# Styx – Serine/threonine/tyrosine-interacting protein, Mus musculus

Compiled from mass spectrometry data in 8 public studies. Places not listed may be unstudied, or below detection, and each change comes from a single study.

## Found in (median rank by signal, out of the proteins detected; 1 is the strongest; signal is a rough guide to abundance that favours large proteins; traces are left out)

quadriceps muscle  no. 2700 of 4700 (2 studies)
embryonic fibroblasts  no. 4900 of 9000 (1 study)
spermatocytes  no. 4700 of 7000 (1 study)
round spermatids  no. 4800 of 7000 (1 study)

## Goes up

CD19+ B cells sorted from lymph nodes of adult C57BL/6 mice | LPS and IL-4 (24 h) vs naive | 8.5x (n=3)
FACS-sorted blood progenitor cells from mice | GATA-2 -77 enhancer mutant vs wild type | 1.5x (n=3)

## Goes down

primary CD4+ T cells from mice transduced with an empty vector | CD3/CD28 activation for 24 h vs non-stimulated, empty vector | 1.7x (n=4)
gastrocnemius muscle of adult male mice | muscle-specific Taz knockout vs wild type, both on high-fat diet with fish oil | 1.8x (n=4)
sorted male germ cells from mouse testis | early diplotene vs late pachytene spermatocytes | 3.4x (n=3)